**Osbp Oxysterol-binding protein in Drosophila melanogaster [Q9VC05]**

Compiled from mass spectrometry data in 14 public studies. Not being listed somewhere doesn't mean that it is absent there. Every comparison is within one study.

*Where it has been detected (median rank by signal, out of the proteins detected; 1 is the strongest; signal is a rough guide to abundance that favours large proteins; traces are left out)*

male accessory gland: no. 600 of 1500 (1 study)
midgut: no. 690 of 1900 (2 studies, 620 to 750)
S2R+ cells: no. 1200 of 4200 (1 study)
testis: no. 1500 of 5700 (1 study)
prepupa: no. 1700 of 6900 (1 study)
whole body: no. 1800 of 4900 (2 studies, 1600 to 1900)
head: no. 1800 of 5300 (3 studies, 1600 to 1900)
larva: no. 2100 of 5100 (2 studies, 1800 to 2300)

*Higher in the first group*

salm knockdown vs wild type — indirect flight muscles of adult Drosophila melanogaster — 2.1-fold (n=2)
Lsp2 knockdown vs control — Drosophila melanogaster prepupae — 1.8-fold (n=6)

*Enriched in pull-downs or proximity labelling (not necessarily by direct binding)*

active TurboID-Rab2 Q65L vs inactive TurboID-Rab2 S20N — streptavidin pull-downs of biotinylated proteins from flies with pan-neuronal expression of TurboID-Rab2 — 2.5-fold (n=4)
dSTING-MiniTurbo pull-down vs EGFP control — streptavidin pull-downs of biotinylated proteins from Drosophila S2 cells — 3.9-fold (n=6)